Title: PA 36:4

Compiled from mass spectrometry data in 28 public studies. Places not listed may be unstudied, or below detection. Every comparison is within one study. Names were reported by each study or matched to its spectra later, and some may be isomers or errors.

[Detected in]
  blood plasma (Homo sapiens); 6 studies
  blood plasma (Mus musculus); 3 studies
  liver (Mus musculus); 3 studies
  kidney (Mus musculus); 2 studies
  sciatic nerve (Mus musculus); 2 studies
  leaf (Arabidopsis thaliana); 1 study
  root (Arabidopsis thaliana); 1 study
  head (Drosophila melanogaster); 1 study
  Huh-7 Lok cells (Homo sapiens); 1 study
  blood serum (Homo sapiens); 1 study
  liver (Homo sapiens); 1 study
  hepatocytes (Homo sapiens); 1 study
  umbilical cord blood plasma (Homo sapiens); 1 study
  cord blood plasma (Homo sapiens); 1 study
  HT-1080 cells (Homo sapiens); 1 study
  retina (Mus musculus); 1 study
  dorsal root ganglion (Mus musculus); 1 study
  epididymal adipose tissue (Mus musculus); 1 study
  cerebral cortex (Mus musculus); 1 study
  skeletal muscle (Mus musculus); 1 study
  CH12 cells (Mus musculus); 1 study
  brain (Mus musculus); 1 study
  spinal cord (Mus musculus); 1 study
  Neuro2A cells (Mus musculus); 1 study
  heart ventricle (Mus musculus); 1 study
  distal colon (Rattus norvegicus); 1 study
  cultured cells (Trypanosoma brucei brucei); 1 study

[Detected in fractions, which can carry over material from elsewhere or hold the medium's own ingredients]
  kidney cortex, mitochondria (Rattus norvegicus); 1 study

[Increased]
  Alport syndrome vs diabetic kidney disease — blood plasma of adult human donors — 1.6x (n=15)
  aged (112 weeks) vs young (8 weeks) — cerebral cortex of male C57BL/6J mice — 1.6x (n=5)

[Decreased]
  alkylglycerol diet vs standard chow, in non-transgenic mice — blood plasma of 26-week-old female mice — 1.9x (n=11)
  alkylglycerol diet vs standard chow, in dilated cardiomyopathy — blood plasma of 26-week-old male mice — 1.9x (n=8)
  diabetic kidney disease vs healthy control — blood plasma of adult human donors — 1.5x (n=15)
  Cre-positive (Myrf loss) vs Cre-negative, 12 weeks after tamoxifen — brain of Plp1-iCKO-Myrf mice — 1.6x (n=5)
  Cre-positive (Myrf loss) vs Cre-negative, 18 weeks after tamoxifen — brain of Plp1-iCKO-Myrf mice — 1.7x (n=6)
  dilated cardiomyopathy vs non-transgenic, both on standard chow — ventricles of 26-week-old female mice — 1.9x (n=8)
  Cre-positive (Myrf loss) vs Cre-negative, 12 weeks after tamoxifen — spinal cord of Plp1-iCKO-Myrf mice — 3.2x (n=5)
  Cre-positive (Myrf loss) vs Cre-negative, 18 weeks after tamoxifen — spinal cord of Plp1-iCKO-Myrf mice — 3.1x (n=8)
  Cre-positive (Myrf loss) vs Cre-negative, 24 weeks after tamoxifen — spinal cord of Plp1-iCKO-Myrf mice — 2.8x (n=3)